# muiA (Putative mucoidy inhibitor A), Pseudomonas aeruginosa

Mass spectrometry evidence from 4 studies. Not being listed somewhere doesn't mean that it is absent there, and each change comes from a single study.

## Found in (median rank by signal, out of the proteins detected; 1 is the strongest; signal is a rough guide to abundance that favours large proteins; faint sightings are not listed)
pellicle biofilm | rank 940 of 1800 (1 study)
cultured cells | rank 1600 of 3000 (3 studies, 920 to 1600)

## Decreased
nutrient-replete growth vs 48 h nitrogen starvation [Pseudomonas aeruginosa UCBPP-PA14 cells in MOPS minimal medium]: 2.5x (n=4)